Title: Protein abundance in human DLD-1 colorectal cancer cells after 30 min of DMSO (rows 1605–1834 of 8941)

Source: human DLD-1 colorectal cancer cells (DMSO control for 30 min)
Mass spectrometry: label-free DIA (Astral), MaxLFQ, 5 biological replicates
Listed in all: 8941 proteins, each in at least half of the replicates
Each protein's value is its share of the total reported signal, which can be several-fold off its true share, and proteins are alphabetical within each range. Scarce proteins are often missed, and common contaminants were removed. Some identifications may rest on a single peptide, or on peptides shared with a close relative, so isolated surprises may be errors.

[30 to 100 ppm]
ACAA1
ACOX1
ADRM1
ADSS2
AFG3L2
AP1M1
APOO
ARFIP1
ARHGAP12
ARL3
ARL6IP4
ARMC1
ARMT1
ARPP19
ASAP1
ASMTL
ATAD1
ATP6AP1
ATXN10
ATXN2L
BAIAP2
BID
BIN1
BMS1
BYSL
CAVIN1
CCDC18
CDKN2AIP
CETN2
CHERP
CIAPIN1
CKS1B
CLINT1
CLIP1
CLPX
COG2
COLGALT1
COX6A1
CREG1
CRK
CUL4A
DBN1
DDX19A
DDX20
DDX41
DDX56
DNAJA3
DNAJC2
DNASE2
DNPEP
DYNC1LI2
ECH1
ECHDC1
EFHD2
EIF2AK2
EIF2B1
EMC1
EML4
EPB41L2
ETHE1
FAM120A
FKBP8
FLOT2
FTH1
GDI1
GGH
GLB1
GNE
GNL1
GNS
GON7
GSTM4
GTF2F2
HEBP2
HIBCH
HSPA4L
IFIT5
IGF2BP3
IGF2R
IPO9
KIFBP
KLC2
KRT7
LACTB2
LAD1
LAMTOR5
LANCL1
LLGL2
LLPH
LSM12
LSR
LUC7L3
MAGT1
MAIP1
MAN2A1
MAP1LC3B2/MAP1LC3B
METAP2
MFHAS1
MICOS13
MON2
MPST
MRPL11
MRPL3
MRPS22
MYH10
MYH14
MYOF
NAE1
NAXE
NCBP2
NCLN
NDUFA10
NDUFS7
NDUFS8
NHLRC2
NHP2
NOC3L
NOL7
NOL9
NOP14
NOP16
NTMT1
NUCKS1
NUFIP2
NUP133
NUP54
NUP58
NUP98
OPA1
OSTF1
PARD6B
PARVA
PCBP3
PDCD11
PDLIM5
PES1
PFN2
PHF10
PICALM
PIH1D1
PITRM1
PLPBP
PLS1
PMPCB
PODXL
POLR2G
POLR2H
PPAT
PRCP
PRKCI
PRKRA
PRPF31
PRPF6
PSMB8
PSMD10
PTBP3
PTER
PTGR1
PUM3
PUS1
PYGM
RANBP2
RAP1GDS1
RFC3
RFC5
RNASEH2C
RNF2
RO60
RPE
RPF2
RPL7L1
RRAS2
RRP15
SCAF8
SCARB1
SDF4
SEC23A
SEC24B
SEC63
SH3GLB2
SIGMAR1
SLC12A2
SLC25A22
SLTM
SON
SPAG9
SPPL2A
SPTBN2
SRPRA
STAG1
STAM
STX12
SYAP1
TACO1
TBL1XR1
TBL3
TCEA1
TCERG1
TEX10
THOC3
THYN1
TIGAR
TJP2
TK1
TMED5
TMEM256
TMEM41B
TMEM97
TMX2
TNKS1BP1
TPP1
TRIP10
TRIR
TUBG1
TWF1
UBA6
UBE2E2
UBE2G2
UBE2V2
UBR4
UCK2
UFL1
VTA1
WDR43
WDR82
XPNPEP1
XPO5
ZC3H15
ZFR
ZRANB2